Title: dps (General stress protein 20U) in Staphylococcus aureus [A0A0H2XK48]

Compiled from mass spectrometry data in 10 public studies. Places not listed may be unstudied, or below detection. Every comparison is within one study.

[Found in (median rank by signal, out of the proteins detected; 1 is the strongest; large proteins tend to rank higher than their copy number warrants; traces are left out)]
- cultured cells | rank 390 of 1300 (8 studies, middle half 240 to 450)

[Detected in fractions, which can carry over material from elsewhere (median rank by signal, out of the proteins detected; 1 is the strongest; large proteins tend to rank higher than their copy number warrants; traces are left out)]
- cultured cells, culture medium | rank 120 of 510 (1 study)

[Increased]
- Staphylococcus aureus USA300 JE2 transposon mutants grown overnight in Todd Hewitt broth; Stk1 (pknB) disruption vs control sdrE disruption: 2.7-fold (n=4)
- cells of Staphylococcus aureus USA300 LAC grown in TSB; 6 h vs 3 h of growth: 1.6-fold (n=4)
- cells of Staphylococcus aureus USA300 LAC grown in TSB; 16 h vs 3 h of growth: 3.5-fold (n=4)

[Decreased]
- secreted proteins (TCA-precipitated culture supernatant) of Staphylococcus aureus USA300 LAC grown in TSB for 15 h; xdrA mutant vs wild type, stationary phase (15 h): 2.6-fold (n=3)
- Staphylococcus aureus USA300 LAC wild-type cells grown in TSB; 500 µM 2,2-dipyridyl (6 h) vs untreated: 2.5-fold (n=3)
- Staphylococcus aureus USA300 JE2 cultures in BHI broth; cefazolin (16 µg/mL) vs untreated: 18-fold (n=3)